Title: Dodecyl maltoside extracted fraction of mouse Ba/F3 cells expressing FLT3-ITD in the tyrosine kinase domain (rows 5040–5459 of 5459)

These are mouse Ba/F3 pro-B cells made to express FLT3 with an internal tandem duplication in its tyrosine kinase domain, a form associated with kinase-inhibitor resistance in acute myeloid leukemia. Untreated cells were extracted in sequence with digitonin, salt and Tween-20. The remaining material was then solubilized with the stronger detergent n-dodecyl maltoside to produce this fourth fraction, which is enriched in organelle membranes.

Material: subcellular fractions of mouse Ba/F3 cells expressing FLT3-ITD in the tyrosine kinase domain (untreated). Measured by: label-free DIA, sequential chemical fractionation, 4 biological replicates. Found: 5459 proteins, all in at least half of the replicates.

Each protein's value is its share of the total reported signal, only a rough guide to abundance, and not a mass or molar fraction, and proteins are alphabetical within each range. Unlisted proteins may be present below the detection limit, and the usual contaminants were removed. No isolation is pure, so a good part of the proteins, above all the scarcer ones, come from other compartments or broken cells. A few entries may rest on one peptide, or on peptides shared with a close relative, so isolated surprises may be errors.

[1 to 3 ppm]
1810022K09Rik
Aak1 – AP2-associated protein kinase 1
Abhd14b – Putative protein-lysine deacylase ABHD14B
Acbd6 – Acyl-CoA-binding domain-containing protein 6
Aen – Apoptosis-enhancing nuclease
Agfg2 – Arf-GAP domain and FG repeat-containing protein 2
Akt2 – RAC-beta serine/threonine-protein kinase
Alyref2 – Aly/REF export factor 2
Ankib1 – Ankyrin repeat and IBR domain-containing protein 1
Ankrd28 – Serine/threonine-protein phosphatase 6 regulatory ankyrin repeat subunit A
Ap4e1 – AP-4 complex subunit epsilon-1
Ap4s1 – AP-4 complex subunit sigma-1
Ap5z1 – AP-5 complex subunit zeta-1
Arhgef40 – Rho guanine nucleotide exchange factor 40
Arhgef6 – Rho guanine nucleotide exchange factor 6
Arid4b – AT-rich interactive domain-containing protein 4B
Arl6ip1 – ADP-ribosylation factor-like protein 6-interacting protein 1
Armc6 – Armadillo repeat-containing protein 6
Atxn7l3b – Ataxin-7-like protein 3B
B4galt3 – Beta-1,4-galactosyltransferase 3
Bap1 – Ubiquitin carboxyl-terminal hydrolase BAP1
Baz1a – Bromodomain adjacent to zinc finger domain protein 1A
Baz2a – Bromodomain adjacent to zinc finger domain protein 2A
Brd7 – Bromodomain-containing protein 7
Caap1 – Caspase activity and apoptosis inhibitor 1
Cactin – Splicing factor Cactin
Card9 – Caspase recruitment domain-containing protein 9
Casc3 – Protein CASC3
Ccm2 – Cerebral cavernous malformations protein 2 homolog
Ccnh – Cyclin-H
Cdca2 – Cell division cycle-associated protein 2
Cdk2 – Cyclin-dependent kinase 2
Cep152 – Centrosomal protein of 152 kDa
Cetn2 – Centrin-2
Cetn3 – Centrin-3
Cklf – Chemokine-like factor
Clip1 – CAP-Gly domain-containing linker protein 1
Cln8 – Protein CLN8
Cnot6 – CCR4-NOT transcription complex subunit 6
Cnot8 – CCR4-NOT transcription complex subunit 8
Col6a3
Cst7 – Cystatin-F
D8Ertd738e – Leydig cell tumor 10 kDa protein homolog
Dcaf1 – DDB1- and CUL4-associated factor 1
Dcaf11 – DDB1- and CUL4-associated factor 11
Dcun1d5 – DCN1-like protein 5
Dennd4b – DENN domain-containing protein 4B
Dennd6a – Protein DENND6A
Dhrs11 – Dehydrogenase/reductase SDR family member 11
Dip2b – Disco-interacting protein 2 homolog B
Dis3l – DIS3-like exonuclease 1
Dmxl2 – DmX-like protein 2
Dnajb9 – DnaJ homolog subfamily B member 9
Dnase1l1 – Deoxyribonuclease-1-like 1
Dock5 – Dedicator of cytokinesis protein 5
Ehbp1l1 – EH domain-binding protein 1-like protein 1
Ehd2 – EH domain-containing protein 2
Ehmt1 – Histone-lysine N-methyltransferase EHMT1
Eif2b4 – Translation initiation factor eIF2B subunit delta
Ell – RNA polymerase II elongation factor ELL
Elp4 – Elongator complex protein 4
Eml3 – Echinoderm microtubule-associated protein-like 3
Etv6 – Transcription factor ETV6
Exosc5 – Exosome complex component RRP46
Fam168a – Protein FAM168A
Fam20a – Pseudokinase FAM20A
Fam50a – Protein FAM50A
Fancd2 – Fanconi anemia group D2 protein homolog
Fcf1 – rRNA-processing protein FCF1 homolog
Fhl3 – Four and a half LIM domains protein 3
Foxk1 – Forkhead box protein K1
Fyco1 – FYVE and coiled-coil domain-containing protein 1
Gfod1 – Glucose-fructose oxidoreductase domain-containing protein 1
Ggt5 – Glutathione hydrolase 5 proenzyme
Glyctk – Glycerate kinase
Gm14548
Gm32717
Gmnn – Geminin
Gnb4 – Guanine nucleotide-binding protein subunit beta-4
Gnpda1 – Glucosamine-6-phosphate deaminase 1
Grm1 – Metabotropic glutamate receptor 1
Gss – Glutathione synthetase
Gtf2h1 – General transcription factor IIH subunit 1
Gtf2h2 – General transcription factor IIH subunit 2
Gtse1 – G2 and S phase-expressed protein 1
Haus4 – HAUS augmin-like complex subunit 4
Haus8 – HAUS augmin-like complex subunit 8
Hira – Protein HIRA
Hltf – Helicase-like transcription factor
Hmg20a – High mobility group protein 20A
Ikbkb – Inhibitor of nuclear factor kappa-B kinase subunit beta
Ikzf1 – DNA-binding protein Ikaros
Ints8 – Integrator complex subunit 8
Itgae – Integrin alpha-E
Jpt2 – Jupiter microtubule associated homolog 2
Kdm2a – Lysine-specific demethylase 2A
Kdm5c – Lysine-specific demethylase 5C
Klc4 – Kinesin light chain 4
Kpna6 – Importin subunit alpha-7
Krt19 – Keratin, type I cytoskeletal 19
Ldlrap1 – Low density lipoprotein receptor adapter protein 1
Lrrfip2 – Leucine-rich repeat flightless-interacting protein 2
Ly9 – T-lymphocyte surface antigen Ly-9
Lyrm7 – Complex III assembly factor LYRM7
Maea – E3 ubiquitin-protein transferase MAEA
Map2k3 – Dual specificity mitogen-activated protein kinase kinase 3
Map4k1 – Mitogen-activated protein kinase kinase kinase kinase 1
Mbd2 – Methyl-CpG-binding domain protein 2
Mcmbp – Mini-chromosome maintenance complex-binding protein
Med11 – Mediator of RNA polymerase II transcription subunit 11
Med17 – Mediator of RNA polymerase II transcription subunit 17
Mnat1 – CDK-activating kinase assembly factor MAT1
Morc3 – MORC family CW-type zinc finger protein 3
Mospd3 – Motile sperm domain-containing protein 3
Mphosph10 – U3 small nucleolar ribonucleoprotein protein MPP10
Myh7b – Myosin-7B
Naa10 – N-alpha-acetyltransferase 10
Naa60 – N-alpha-acetyltransferase 60
Nedd1 – Protein NEDD1
Nfrkb – Nuclear factor related to kappa-B-binding protein
Nkiras2 – NF-kappa-B inhibitor-interacting Ras-like protein 2
Nmi – N-myc-interactor
Nrbp1 – Nuclear receptor-binding protein
Nsd3 – Histone-lysine N-methyltransferase NSD3
Nsmce1 – Non-structural maintenance of chromosomes element 1 homolog
Nub1 – NEDD8 ultimate buster 1
Nudt16 – U8 snoRNA-decapping enzyme
Ogfod2 – 2-oxoglutarate and iron-dependent oxygenase domain-containing protein 2
Osgep – tRNA N6-adenosine threonylcarbamoyltransferase
Otud6b – Deubiquitinase OTUD6B
Paqr7 – Membrane progestin receptor alpha
Patl1 – Protein PAT1 homolog 1
Pcnt – Pericentrin
Pdxk – Pyridoxal kinase
Peak1 – Inactive tyrosine-protein kinase PEAK1
Pikfyve – 1-phosphatidylinositol 3-phosphate 5-kinase
Pip4k2b – Phosphatidylinositol 5-phosphate 4-kinase type-2 beta
Plcb3 – 1-phosphatidylinositol 4,5-bisphosphate phosphodiesterase beta-3
Pop7 – Ribonuclease P protein subunit p20
Ppfibp1 – Liprin-beta-1
Prkrip1 – PRKR-interacting protein 1
Prss57 – Serine protease 57
Ptgr2 – Prostaglandin reductase 2
Pycr3 – Pyrroline-5-carboxylate reductase 3
Ralgapb – Ral GTPase-activating protein subunit beta
Rasgrp2 – RAS guanyl-releasing protein 2
Rbm33 – RNA-binding protein 33
Rcl1 – RNA 3'-terminal phosphate cyclase-like protein
Rcor2 – REST corepressor 2
Renbp – N-acylglucosamine 2-epimerase
Rexo1 – RNA exonuclease 1 homolog
Rfng – Beta-1,3-N-acetylglucosaminyltransferase radical fringe
Ric1 – Guanine nucleotide exchange factor subunit RIC1
Ring1 – E3 ubiquitin-protein ligase RING1
Ripor1 – Rho family-interacting cell polarization regulator 1
Rnf168 – E3 ubiquitin-protein ligase RNF168
Rnf20 – E3 ubiquitin-protein ligase BRE1A
Rnf219
Rnf31 – E3 ubiquitin-protein ligase RNF31
Rpp38 – Ribonuclease P protein subunit p38
Rraga – Ras-related GTP-binding protein A
RtcA – RNA 3'-terminal phosphate cyclase
Samhd1 – Deoxynucleoside triphosphate triphosphohydrolase SAMHD1
Scrn2 – Secernin-2
Sep-08
Sephs1 – Selenide, water dikinase 1
Serac1 – Protein SERAC1
Sesn2 – Sestrin-2
Sfswap – Splicing factor, suppressor of white-apricot homolog
Shkbp1 – SH3KBP1-binding protein 1
Shoc2 – Leucine-rich repeat protein SHOC-2
Slc24a2 – Sodium/potassium/calcium exchanger 2
Slc48a1 – Heme transporter HRG1
Slu7 – Pre-mRNA-splicing factor SLU7
Snf8 – Vacuolar-sorting protein SNF8
Snx20 – Sorting nexin-20
Sphk2 – Sphingosine kinase 2
Stag1 – Cohesin subunit SA-1
Supt7l – STAGA complex 65 subunit gamma
Szrd1 – SUZ RNA-binding domain-containing
Tango2 – Transport and Golgi organization 2 homolog
Taok3 – Serine/threonine-protein kinase TAO3
Tbl1xr1 – F-box-like/WD repeat-containing protein TBL1XR1
Tdp1 – Tyrosyl-DNA phosphodiesterase 1
Tigit – T-cell immunoreceptor with Ig and ITIM domains
Tkfc – Triokinase/FMN cyclase
Tlcd1 – TLC domain-containing protein 1
Tnrc6b – Trinucleotide repeat-containing gene 6B protein
Tom1l2 – TOM1-like protein 2
Trappc11 – Trafficking protein particle complex subunit 11
Trappc13 – Trafficking protein particle complex subunit 13
Trappc6a – Trafficking protein particle complex subunit 6A
Trim58 – E3 ubiquitin-protein ligase TRIM58
Tut4 – Terminal uridylyltransferase 4
Txndc9 – Thioredoxin domain-containing protein 9
Tyw5 – tRNA wybutosine-synthesizing protein 5
Ubash3b – Ubiquitin-associated and SH3 domain-containing protein B
Ubn1 – Ubinuclein-1
Ubr1 – E3 ubiquitin-protein ligase UBR1
Ubr2 – E3 ubiquitin-protein ligase UBR2
Ugdh – UDP-glucose 6-dehydrogenase
Uhrf1bp1l
Usp15 – Ubiquitin carboxyl-terminal hydrolase 15
Vps33b – Vacuolar protein sorting-associated protein 33B
Vps37b – Vacuolar protein sorting-associated protein 37B
Vps4a – Vacuolar protein sorting-associated protein 4A
Wbp1l – WW domain binding protein 1-like
Wdfy4 – WD repeat- and FYVE domain-containing protein 4
Wdr89 – WD repeat-containing protein 89
Wdr92
Wdyhv1
Ythdc2 – 3'-5' RNA helicase YTHDC2
Zc3h3 – Zinc finger CCCH domain-containing protein 3
Zcchc10 – Zinc finger CCHC domain-containing protein 10
Zmym1
Znf771 – Zinc finger protein 771
Znrf1 – E3 ubiquitin-protein ligase ZNRF1
Zwint – Outer kinetochore KNL1 complex subunit ZWINT

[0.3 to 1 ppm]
Acap2 – Arf-GAP with coiled-coil, ANK repeat and PH domain-containing protein 2
Ahdc1 – Transcription factor Gibbin
Ap4b1 – AP-4 complex subunit beta-1
Ap4m1 – AP-4 complex subunit mu-1
Arf2 – ADP-ribosylation factor 2
Arhgef7 – Rho guanine nucleotide exchange factor 7
Atf7 – Cyclic AMP-dependent transcription factor ATF-7
Atg12 – Ubiquitin-like protein ATG12
Atg16l2 – Protein Atg16l2
Atg4b – Cysteine protease ATG4B
Baiap2 – BAR/IMD domain-containing adapter protein 2
Bloc1s5 – Biogenesis of lysosome-related organelles complex 1 subunit 5
Bloc1s6 – Biogenesis of lysosome-related organelles complex 1 subunit 6
Bud13 – BUD13 homolog
Carnmt1 – Carnosine N-methyltransferase
Cask – Peripheral plasma membrane protein CASK
Cc2d1a – Coiled-coil and C2 domain-containing protein 1A
Cd200r1 – Cell surface glycoprotein CD200 receptor 1
Cdc20 – Cell division cycle protein 20 homolog
Cdk5rap2 – CDK5 regulatory subunit-associated protein 2
Cfdp1 – Craniofacial development protein 1
Ckap2 – Cytoskeleton-associated protein 2
Cript – Cysteine-rich PDZ-binding protein
Csl
Daxx – Death domain-associated protein 6
Dhx40 – Probable ATP-dependent RNA helicase DHX40
Dnmt3a – DNA (cytosine-5)-methyltransferase 3A
Dop1a – Protein DOP1A
Dop1b – Protein DOP1B
Dpcd – Protein DPCD
Dtnbp1 – Dysbindin
Dynlrb1 – Dynein light chain roadblock-type 1
E2f4 – Transcription factor E2F4
Ecd – Protein ecdysoneless homolog
Ect2 – Protein ECT2
Eef2k – Eukaryotic elongation factor 2 kinase
Eif1 – Eukaryotic translation initiation factor 1
Eif1ad – Probable RNA-binding protein EIF1AD
Eif4e3 – Eukaryotic translation initiation factor 4E type 3
Elovl6 – Very long chain fatty acid elongase 6
Ep400 – E1A-binding protein p400
Fam98c
Fanca – Fanconi anemia group A protein homolog
Fanci – Fanconi anemia group I protein homolog
Fes – Tyrosine-protein kinase Fes/Fps
Fmo5 – Flavin-containing monooxygenase 5
Fnip1 – Folliculin-interacting protein 1
Fut10 – GDP-fucose protein O-fucosyltransferase 3
Gab2 – GRB2-associated-binding protein 2
Gabpa – GA-binding protein alpha chain
Ganc – Neutral alpha-glucosidase C
Gemin4
Gigyf1 – GRB10-interacting GYF protein 1
Gins3 – DNA replication complex GINS protein PSF3
Glmn – Glomulin
Gmcl1 – Germ cell-less protein-like 1
Gpalpp1 – GPALPP motifs-containing protein 1
Gpatch1 – G patch domain-containing protein 1
Gpatch8 – G patch domain-containing protein 8
Grk2 – Beta-adrenergic receptor kinase 1
Grk6 – G protein-coupled receptor kinase 6
Gsk3a – Glycogen synthase kinase-3 alpha
Gtf2e2 – General transcription factor IIE subunit 2
Gvin1 – Interferon-induced very large GTPase 1
H2-Ob
Hist1h2ak
Homer3 – Homer protein homolog 3
Hsd3b7 – 3 beta-hydroxysteroid dehydrogenase type 7
Ibtk – Inhibitor of Bruton tyrosine kinase
Ifitm6
Ifrd1 – Interferon-related developmental regulator 1
Il16 – Pro-interleukin-16
Ino80 – Chromatin-remodeling ATPase INO80
Ints12 – Integrator complex subunit 12
Ints2 – Integrator complex subunit 2
Ireb2 – Iron-responsive element-binding protein 2
Isy1 – Pre-mRNA-splicing factor ISY1 homolog
Itih5 – Inter-alpha-trypsin inhibitor heavy chain H5
Kdm4c – Lysine-specific demethylase 4C
Kin – DNA/RNA-binding protein KIN17
Lipe – Hormone-sensitive lipase
Lsm11 – U7 snRNA-associated Sm-like protein LSm11
Mamdc2 – MAM domain-containing protein 2
Map4k5 – Mitogen-activated protein kinase kinase kinase kinase 5
Mapkapk3 – MAP kinase-activated protein kinase 3
Med12 – Mediator of RNA polymerase II transcription subunit 12
Med21 – Mediator of RNA polymerase II transcription subunit 21
Med22 – Mediator of RNA polymerase II transcription subunit 22
Med6 – Mediator of RNA polymerase II transcription subunit 6
Mettl14 – N(6)-adenosine-methyltransferase non-catalytic subunit METTL14
Mkln1 – Muskelin
Mob2 – MOB kinase activator 2
Mr1 – Major histocompatibility complex class I-related protein 1
Mtmr12 – Myotubularin-related protein 12
Mtr – Methionine synthase
Myo7a – Unconventional myosin-VIIa
Naa20 – N-alpha-acetyltransferase 20
Naa30 – N-alpha-acetyltransferase 30
Nde1 – Nuclear distribution protein nudE homolog 1
Nelfcd – Negative elongation factor D
Nob1 – RNA-binding protein NOB1
Nsl1 – Kinetochore-associated protein NSL1 homolog
Nthl1 – Endonuclease III-like protein 1
Nuf2 – Kinetochore protein Nuf2
Nupl2
Orai3 – Protein orai-3
Osbpl7
Otof – Otoferlin
Parp4 – Protein mono-ADP-ribosyltransferase PARP4
Pdzd11 – PDZ domain-containing protein 11
Phka2 – Phosphorylase b kinase regulatory subunit alpha, liver isoform
Phkg2 – Phosphorylase b kinase gamma catalytic chain, liver/testis isoform
Pias1 – E3 SUMO-protein ligase PIAS1
Pias4 – E3 SUMO-protein ligase PIAS4
Pinx1 – PIN2/TERF1-interacting telomerase inhibitor 1
Pld2 – Phospholipase D2
Plekha8 – Pleckstrin homology domain-containing family A member 8
Plekhh2 – Pleckstrin homology domain-containing family H member 2
Pof1b – Protein POF1B
Pole – DNA polymerase epsilon catalytic subunit A
Polr2f – DNA-directed RNA polymerases I, II, and III subunit RPABC2
Ppm1a – Protein phosphatase 1A
Ppp4r3a – Serine/threonine-protein phosphatase 4 regulatory subunit 3A
Prcc
Prim1 – DNA primase small subunit
Prim2 – DNA primase large subunit
Prorsd1 – Prolyl-tRNA synthetase associated domain-containing protein 1
Psme4 – Proteasome activator complex subunit 4
Psmg4 – Proteasome assembly chaperone 4
Ptch1 – Protein patched homolog 1
Rad23a – UV excision repair protein RAD23 homolog A
Rad54l2 – Helicase ARIP4
Ralgapa2 – Ral GTPase-activating protein subunit alpha-2
Relch – RAB11-binding protein RELCH
Rgp1 – RAB6A-GEF complex partner protein 2
Rgs3 – Regulator of G-protein signaling 3
Rhoh – Rho-related GTP-binding protein RhoH
Rhoq – Rho-related GTP-binding protein RhoQ
Ripk1 – Receptor-interacting serine/threonine-protein kinase 1
Rnaseh1 – Ribonuclease H1
Rnpc3 – RNA-binding region-containing protein 3
Samd1 – Sterile alpha motif domain-containing protein 1
Sdsl – Serine dehydratase-like
Secisbp2 – Selenocysteine insertion sequence-binding protein 2
Serf2 – Small EDRK-rich factor 2
Sgf29 – SAGA-associated factor 29
Sin3b – Paired amphipathic helix protein Sin3b
Slbp – Histone RNA hairpin-binding protein
Slc2a9 – Solute carrier family 2, facilitated glucose transporter member 9
Slc35d2 – Nucleotide sugar transporter SLC35D2
Slc4a10 – Sodium-driven chloride bicarbonate exchanger
Smarca2 – SWI/SNF-related matrix-associated actin-dependent regulator of chromatin subfamily A member 2
Snrpb – Small nuclear ribonucleoprotein-associated protein B
Sp3 – Transcription factor Sp3
Spindoc – Spindlin interactor and repressor of chromatin-binding protein
Stat6 – Signal transducer and transcription activator 6
Stk35 – Serine/threonine-protein kinase 35
Synj1 – Synaptojanin-1
Tceanc2 – Transcription elongation factor A N-terminal and central domain-containing protein 2
Tent4b – Terminal nucleotidyltransferase 4B
Tipin – TIMELESS-interacting protein
Tmem201 – Transmembrane protein 201
Tmem208 – Transmembrane protein 208
Tmtc4 – Protein O-mannosyl-transferase TMTC4
Tprkb – EKC/KEOPS complex subunit Tprkb
Trdmt1 – tRNA (cytosine(38)-C(5))-methyltransferase
Trim16 – Tripartite motif-containing protein 16
Trmt10a – tRNA methyltransferase 10 homolog A
Trove2
Tsen34 – tRNA-splicing endonuclease subunit Sen34
Ttf2 – Transcription termination factor 2
Tubg1 – Tubulin gamma-1 chain
Ubxn6 – UBX domain-containing protein 6
Urm1 – Ubiquitin-related modifier 1
Usp38 – Ubiquitin carboxyl-terminal hydrolase 38
Vps51 – Vacuolar protein sorting-associated protein 51 homolog
Wdr24 – GATOR2 complex protein WDR24
Wrap53 – Telomerase Cajal body protein 1
Yipf1 – Protein YIPF1
Zbtb11 – Zinc finger and BTB domain-containing protein 11
Zeb1 – Zinc finger E-box-binding homeobox 1
Zfp41 – Zinc finger protein 41
Znf668 – Zinc finger protein 668

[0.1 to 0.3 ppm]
Abcf3 – ATP-binding cassette sub-family F member 3
Arpp19 – cAMP-regulated phosphoprotein 19
Btrc – F-box/WD repeat-containing protein 1A
Camsap2 – Calmodulin-regulated spectrin-associated protein 2
Cenpk – Centromere protein K
Dgcr6 – Protein DGCR6
Ercc6l – DNA excision repair protein ERCC-6-like
Heatr5a – HEAT repeat-containing protein 5A
Ints6 – Integrator complex subunit 6
Kctd10 – BTB/POZ domain-containing adapter for CUL3-mediated RhoA degradation protein 3
Lrrc75a – Leucine-rich repeat-containing protein 75A
Pola1 – DNA polymerase alpha catalytic subunit
Rgl2 – Ral guanine nucleotide dissociation stimulator-like 2
S100a1 – Protein S100-A1
Sclt1 – Sodium channel and clathrin linker 1
Slc12a7 – Solute carrier family 12 member 7
Snupn – Snurportin-1
Sugp2 – SURP and G-patch domain-containing protein 2
Tbc1d22b